# acly.L ATP-citrate synthase in Xenopus laevis

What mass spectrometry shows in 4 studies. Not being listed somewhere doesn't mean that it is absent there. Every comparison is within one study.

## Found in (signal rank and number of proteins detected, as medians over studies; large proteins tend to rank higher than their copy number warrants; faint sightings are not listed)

D11 blastomere | #300 of 430 (1 study)
oocytes | #1200 of 5100 (1 study)

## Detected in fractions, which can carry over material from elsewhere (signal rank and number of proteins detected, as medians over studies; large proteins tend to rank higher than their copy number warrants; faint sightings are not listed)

egg extract, sucrose gradient fraction | #310 of 2000 (1 study)
D11 blastomere, aspirated subcellular portion | #290 of 1200 (1 study)

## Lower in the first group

Xenopus laevis A6-MCI kidney epithelial cells (inducible Multicilin); dexamethasone (48 h) vs not induced: 1.6-fold (n=3)